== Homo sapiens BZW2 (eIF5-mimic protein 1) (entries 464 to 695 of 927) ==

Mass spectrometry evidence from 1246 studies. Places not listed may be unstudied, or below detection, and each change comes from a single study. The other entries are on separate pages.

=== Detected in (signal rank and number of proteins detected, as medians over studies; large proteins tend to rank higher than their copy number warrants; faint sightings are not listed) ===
  HEK293T cells (Homo sapiens with Severe acute respiratory syndrome coronavirus 2) — #1600 of 5200 (1 study)
  HEL cells — #1600 of 5500 (1 study)
  NBL-S cells — #1400 of 3900 (1 study)
  iPSC-derived midbrain dopaminergic neurons — #1800 of 6800 (2 studies, 1600 to 2000)
  retinal pigment epithelium — #1900 of 7100 (1 study)
  fibroblasts (Homo sapiens with Human betaherpesvirus 5) — #1800 of 6900 (1 study)
  HFE cells — #910 of 1700 (1 study)
  endothelial cells — #1500 of 4300 (1 study)
  jejunal enteroids — #1800 of 6700 (1 study)
  NCI-H2030 cells — #1700 of 5600 (2 studies, 1300 to 2100)
  colorectal adenoma — #1600 of 5200 (2 studies, 1600 to 1700)
  colon organoids — #1300 of 3300 (3 studies, 1200 to 1300)
  bone marrow stromal stem cells — #1400 of 3700 (1 study)
  SUIT-2 cells — #1100 of 2300 (2 studies, 830 to 1300)
  cerebral organoids — #1700 of 5400 (9 studies, middle half 1100 to 1900)
  luminal progenitor cells — #1700 of 5800 (1 study)
  Tig120 fibroblasts — #1300 of 3500 (1 study)
  VM-Cub-1 cells — #1100 of 2400 (1 study)
  SEM cells — #2100 of 8100 (1 study)
  RERF-LC-KJ cells — #1300 of 3300 (1 study)
  epidermis of skin equivalent — #1400 of 3700 (1 study)
  ECRF24 cells — #1300 of 3300 (1 study)
  cortical neurons — #1100 of 2200 (1 study)
  type 2 skeletal muscle fibers — #1000 of 1900 (1 study)
  brain organoids (Homo sapiens with Oropouche virus) — #1700 of 5200 (1 study)
  BT40 cells — #1600 of 4600 (1 study)
  pericytes — #1900 of 6500 (1 study)
  pericytes (Homo sapiens with Severe acute respiratory syndrome coronavirus 2) — #1900 of 6500 (1 study)
  NCI-H929 cells — #2100 of 8500 (1 study)
  SK-OV-3 cells — #1600 of 4900 (2 studies, 1400 to 1900)
  bone marrow plasma cells — #1600 of 4900 (2 studies, 1400 to 1900)
  peripheral blood leukocytes — #1500 of 4100 (1 study)
  limbal epithelial stem cells — #1500 of 4100 (1 study)
  astrocytes (Homo sapiens with Severe acute respiratory syndrome coronavirus 2) — #1700 of 5600 (1 study)
  peripheral blood leukemia cells — #1800 of 5600 (3 studies, 1600 to 1800)
  myocardium — #1300 of 2800 (1 study)
  colorectal tumor — #1500 of 4000 (5 studies, 910 to 2600)
  P12-ICHIKAWA cells — #1400 of 3300 (1 study)
  iPSC-derived astrocytes — #1900 of 6800 (4 studies, 1400 to 2500)
  lung — #1800 of 5800 (5 studies, 1200 to 2900)
  KGN cells — #1500 of 4100 (3 studies, 1500 to 2100)
  podocytes — #1300 of 2900 (1 study)
  anterior lens capsule — #1800 of 5500 (1 study)
  astrocytes (Homo sapiens with Human immunodeficiency virus 1 with Severe acute respiratory syndrome coronavirus 2) — #1800 of 5600 (1 study)
  hepatic stellate cells — #1900 of 6400 (1 study)
  dental pulp stem cells — #1600 of 4400 (1 study)
  differentiated neural progenitor cells — #1800 of 5900 (1 study)
  HPDE cells — #1200 of 2500 (1 study)
  pelvis — #1800 of 5400 (1 study)
  SUIT-2.028 cells — #1000 of 1700 (1 study)
  metastatic pancreatic ductal adenocarcinoma tumor — #2000 of 7000 (1 study)
  NCI-H292 cells — #1100 of 2000 (1 study)
  fibroblasts (Homo sapiens with Murine respirovirus) — #2100 of 7300 (1 study)
  PEER cells — #1400 of 3400 (1 study)
  CFPAC-1 cells — #1100 of 2200 (2 studies, 930 to 1300)
  A549-ACE2 cells (Homo sapiens with Severe acute respiratory syndrome-related coronavirus) — #1800 of 5700 (1 study)
  hippocampal graft (Homo sapiens with Mus musculus) — #2200 of 7600 (1 study)
  ALL-SIL cells — #1400 of 3300 (1 study)
  MRC-5 cells — #1700 of 4700 (2 studies, 920 to 2500)
  distal colon — #980 of 1600 (1 study)
  nasal mucosa — #1600 of 4000 (1 study)
  Huh7 cells (Homo sapiens with SARS coronavirus) — #2000 of 6500 (1 study)
  skeletal muscle myotubes — #1500 of 3600 (1 study)
  CD8+ CAR-T cells — #2000 of 6400 (1 study)
  coronary artery smooth muscle cells — #1500 of 3600 (2 studies, 1300 to 1700)
  H1688 cells — #1200 of 2200 (1 study)
  SU-DIPGXIII cells — #1300 of 2600 (1 study)
  CD4+ CAR-T cells — #1800 of 5100 (1 study)
  VL-17A cells — #2000 of 6100 (1 study)
  triple-negative breast cancer cells — #1200 of 2300 (1 study)
  BJ fibroblasts — #1300 of 2500 (1 study)
  HMy2.C1R cells — #2200 of 7700 (1 study)
  Huh7 xenograft tumor (Homo sapiens with Mus musculus) — #1700 of 4400 (1 study)
  451Lu cells — #1600 of 4000 (1 study)
  PNT1A cells — #1800 of 5300 (1 study)
  CaOV3 cells — #1800 of 5000 (1 study)
  acute myeloid leukemia cells — #1700 of 4300 (1 study)
  lung microvascular endothelial cells — #1700 of 4600 (1 study)
  MOLT-4 cells — #1900 of 5600 (2 studies, 1300 to 2500)
  pancreatic tumor — #2300 of 8200 (2 studies, 1900 to 2800)
  coronary artery endothelial cells — #1800 of 4800 (2 studies, 1200 to 2400)
  blood platelets — #1600 of 3700 (2 studies, 1500 to 1600)
  UMRC-2 cells — #1300 of 2400 (1 study)
  platelets — #1500 of 3500 (3 studies, 1200 to 1600)
  proximal colon — #1000 of 1600 (1 study)
  HFF-1 cells (Homo sapiens with Human betaherpesvirus 5) — #1800 of 5100 (1 study)
  metastatic tumor — #1200 of 2100 (1 study)
  OE33 cells — #1700 of 4600 (2 studies, 1500 to 2000)
  trophectoderm stem cells — #1400 of 3000 (1 study)
  prostate cancer organoids — #2200 of 7100 (1 study)
  activated CD4+ T cells — #1500 of 3400 (1 study)
  thymus — #1400 of 3100 (1 study)
  skin tumor — #2100 of 6500 (1 study)
  transplanted colon organoids — #1800 of 4700 (1 study)
  mesenchymal stem cells — #1800 of 4800 (4 studies, 1200 to 1900)
  OMM2.5 cells — #1500 of 3400 (1 study)
  esophageal epithelium — #1300 of 2500 (1 study)
  pancreatic cancer cell lines — #1600 of 3500 (1 study)
  tumor interstitial fluid — #1200 of 2200 (1 study)
  pancreatic β-like cell spheroids — #1300 of 2400 (1 study)
  head and neck squamous cell carcinoma tumor — #2500 of 9200 (1 study)
  skull — #1900 of 5100 (1 study)
  intestinal organoid monolayers (Homo sapiens with microbial community) — #2100 of 6300 (1 study)
  esophagus — #2100 of 5800 (3 studies, 1000 to 2500)
  ReN-derived astrocytes — #1300 of 2300 (1 study)
  ovarian carcinoma — #1800 of 4400 (1 study)
  92-1 cells — #1500 of 2900 (1 study)
  ChiPS4 cells — #1700 of 3900 (1 study)
  peripheral blood AML blasts — #2000 of 5500 (1 study)
  myoblasts — #1400 of 2700 (2 studies, 1200 to 1600)
  synovial membrane — #2300 of 7000 (1 study)
  muscle-tendon tissue — #1500 of 3000 (1 study)
  HMEC-1 cells — #1600 of 3300 (1 study)
  RPTEC/TERT1 cells — #1600 of 3300 (2 studies, 1200 to 2000)
  pancreatic tumor epithelium — #1600 of 3200 (1 study)
  kidney organoids — #1700 of 3800 (2 studies, 1200 to 2300)
  pancreas — #1900 of 4500 (5 studies, 1500 to 3600)
  vertebra bone marrow — #2100 of 5400 (1 study)
  CuFi-5 cells — #1700 of 3700 (1 study)
  colon mucosa — #1900 of 4600 (2 studies, 1900 to 2000)
  kidney tubulointerstitium — #2300 of 6800 (1 study)
  KARPAS-45 cells — #1700 of 3400 (1 study)
  bone marrow leukemic blasts — #1300 of 2200 (1 study)
  Huh7 cells (Homo sapiens with Poliovirus) — #1200 of 1800 (1 study)
  sperm — #2400 of 6800 (2 studies, 1900 to 2900)
  dermal fibroblasts — #2200 of 5700 (8 studies, middle half 1600 to 2500)
  UPMD2 cells — #1600 of 3200 (1 study)
  lung tumor — #2000 of 4700 (5 studies, 1400 to 3400)
  Huh7 cells (Homo sapiens with Zika virus) — #1200 of 1800 (1 study)
  pluripotent stem cells — #2200 of 5600 (1 study)
  AML blasts — #2100 of 5000 (1 study)
  cardiac fibroblasts — #1900 of 3900 (1 study)
  SW480 and SW620 cells — #1800 of 3700 (1 study)
  Patu-T cells — #1600 of 2800 (1 study)
  C3A cells — #1800 of 3400 (1 study)
  bone marrow mesenchymal stromal cells — #2100 of 4800 (2 studies, 1500 to 2600)
  SW1710 cells — #1500 of 2500 (1 study)
  white matter — #2500 of 6900 (1 study)
  gingival crevicular fluid (Homo sapiens with microbial community) — #1500 of 2500 (1 study)
  induced regulatory T cells — #1800 of 3500 (1 study)
  anus — #1500 of 2600 (1 study)
  cerebral cortex — #2300 of 5600 (3 studies, 2000 to 2400)
  myoblasts (Homo sapiens with Zika virus) — #1700 of 3300 (1 study)
  low-density neutrophils — #1700 of 3200 (1 study)
  hTERT-BJ-5ta fibroblasts — #1500 of 2300 (1 study)
  amnion — #1400 of 2100 (1 study)
  myotubes — #1800 of 3500 (2 studies, 1300 to 2300)
  ACH-3P cells — #1600 of 2600 (1 study)
  THP-1 cells (Homo sapiens with Mycobacterium marinum) — #1700 of 3100 (1 study)
  HMC3 cells — #2800 of 8100 (2 studies, 1700 to 3800)
  pancreatic islets — #2100 of 4700 (3 studies, 1000 to 2500)
  neutrophils — #1700 of 3000 (4 studies, 1300 to 2500)
  pheochromocytoma cells — #1900 of 3600 (1 study)
  pancreatic stroma — #2300 of 5300 (1 study)
  D283 Med cells — #3000 of 9600 (1 study)
  synovial fibroblasts — #2400 of 6000 (1 study)
  SK-N-SH cells (Homo sapiens with West Nile virus) — #1800 of 3200 (1 study)
  MRC-5 cells (Homo sapiens with Simian adenovirus Y25 with Severe acute respiratory syndrome coronavirus 2) — #2400 of 5900 (1 study)
  rectal cancer — #2000 of 4000 (1 study)
  3D bone model — #1800 of 3300 (1 study)
  brainstem organoids — #1700 of 3000 (1 study)
  monocytes (Homo sapiens with Zika virus) — #1700 of 2800 (1 study)
  frontal lobe — #1700 of 3000 (1 study)
  skin — #1800 of 3400 (7 studies, 1000 to 2100)
  colon — #2100 of 4400 (5 studies, 1300 to 2400)
  granulosa cells — #2100 of 4600 (3 studies, 1800 to 3200)
  liver spheroids — #2400 of 5900 (1 study)
  low-grade serous ovarian carcinoma cell lines — #2400 of 5500 (1 study)
  cervical squamous cell carcinoma cells — #2500 of 6300 (1 study)
  WI-38 cells — #1600 of 2500 (1 study)
  SK-N-SH cells (Homo sapiens with Japanese encephalitis virus) — #1800 of 3200 (1 study)
  pelvis bone marrow — #2400 of 5500 (1 study)
  brain — #2400 of 5700 (2 studies, 2100 to 2800)
  HEK293A cells — #2200 of 4400 (1 study)
  exocrine pancreas parenchyma — #2500 of 5900 (1 study)
  adrenal gland — #2700 of 6900 (2 studies, 2100 to 3300)
  tear fluid — #1800 of 3100 (3 studies, 1400 to 2300)
  RH36 cells — #2100 of 4300 (1 study)
  bladder cancer cell lines — #2300 of 4900 (1 study)
  induced hepatocytes — #2500 of 5900 (1 study)
  PeTa cells — #2000 of 3700 (1 study)
  SK-N-SH cells — #1900 of 3300 (1 study)
  HepaRG cells — #1700 of 2400 (1 study)
  iPSC-derived macrophages — #2300 of 4500 (4 studies, 1400 to 3100)
  neural stem cell spheroids — #1700 of 2600 (1 study)
  primary hepatocytes — #2500 of 5400 (2 studies, 2400 to 2600)
  OV231 cells — #2900 of 7200 (1 study)
  pancreatic neuroendocrine neoplasm — #2900 of 7000 (1 study)
  blood neutrophils — #2200 of 4000 (5 studies, 1500 to 2300)
  patient-derived glioblastoma cells — #2200 of 4100 (1 study)
  HLE-B3 cells — #2400 of 4600 (1 study)
  bone marrow mesenchymal progenitor cells — #2100 of 3500 (1 study)
  PEO1 cells — #2800 of 6300 (1 study)
  monocytes — #2000 of 3100 (2 studies, 1700 to 2300)
  ventricular zone — #1800 of 2600 (1 study)
  articular chondrocytes — #3000 of 7200 (1 study)
  hepatocytes — #2500 of 4800 (4 studies, 2400 to 3000)
  intermediate monocytes — #2300 of 4100 (1 study)
  N/TERT-1 keratinocytes — #3000 of 6900 (1 study)
  testis — #2800 of 5700 (1 study)
  OMM2.3 cells — #2100 of 3300 (1 study)
  HGEK-16 gingival keratinocytes (Homo sapiens with Aggregatibacter aphrophilus with Aggregatibacter actinomycetemcomitans) — #2100 of 3300 (1 study)
  MKL-1 cells (Homo sapiens with Merkel cell polyomavirus) — #2300 of 3900 (1 study)
  HGEK-16 gingival keratinocytes — #2100 of 3100 (1 study)
  LM2 cells — #3200 of 7400 (1 study)
  bile duct — #2500 of 4600 (1 study)
  meibomian gland carcinoma cells — #2300 of 3800 (1 study)
  brown adipocytes — #2100 of 3100 (1 study)
  blood — #2200 of 3400 (1 study)
  HGEK-16 gingival keratinocytes (Homo sapiens with Aggregatibacter aphrophilus) — #2200 of 3300 (1 study)
  neuroepithelial stem cells — #2100 of 3200 (1 study)
  skull bone marrow — #2500 of 4300 (1 study)
  lung adenocarcinoma cells — #3200 of 7100 (2 studies, 1400 to 5000)
  LX-2 cells — #3300 of 7300 (2 studies, 3200 to 3300)
  hepatocyte spheroids — #2200 of 3200 (3 studies, 2100 to 2300)
  liver — #2700 of 4900 (14 studies, middle half 2500 to 3300)
  occipital artery — #2500 of 4200 (1 study)
  naive pluripotent stem cells — #2600 of 4300 (1 study)
  HGEK-16 gingival keratinocytes (Homo sapiens with Aggregatibacter actinomycetemcomitans) — #2300 of 3300 (1 study)
  adipocytes — #2400 of 3700 (2 studies, 2000 to 2800)
  endometrium — #2500 of 4000 (1 study)
  ileum — #2400 of 3500 (1 study)
  perirhinal cortex — #2800 of 4900 (1 study)
  kidney — #2700 of 4500 (1 study)
  jejunal mucosa — #3300 of 6400 (1 study)
  naive T cells — #3100 of 5400 (1 study)
  memory T cells — #3100 of 5500 (1 study)
  kidney tubules — #3000 of 5000 (1 study)
  temporal cortex — #3000 of 4800 (2 studies)
  monocyte-derived macrophages — #3300 of 5800 (4 studies, 2600 to 3900)
  urinary bladder — #2900 of 4600 (1 study)
  CA1 region of hippocampus — #3100 of 5300 (1 study)